**Os05g0494900 (Os05g0494900 protein), Oryza sativa**

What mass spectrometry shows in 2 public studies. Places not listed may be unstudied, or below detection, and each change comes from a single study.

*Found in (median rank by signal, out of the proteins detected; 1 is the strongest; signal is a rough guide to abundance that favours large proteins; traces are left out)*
shoot (Oryza sativa with Rhizoctonia solani)	#2800 of 4300 (1 study)
shoot	#3000 of 4300 (1 study)
leaf	#4000 of 6200 (1 study)